Drosophila melanogaster Ubiquitin carboxyl-terminal hydrolase (CG5384)

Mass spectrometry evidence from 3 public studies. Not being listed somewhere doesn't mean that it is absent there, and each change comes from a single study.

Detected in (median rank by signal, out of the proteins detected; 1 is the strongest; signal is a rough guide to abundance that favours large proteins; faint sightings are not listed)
whole body — #670 of 3100 (1 study)
male accessory gland — #970 of 1500 (1 study)

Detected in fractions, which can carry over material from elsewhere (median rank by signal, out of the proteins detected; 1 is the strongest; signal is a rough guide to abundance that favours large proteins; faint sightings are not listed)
S2 cells, lipid droplets — #670 of 4100 (1 study)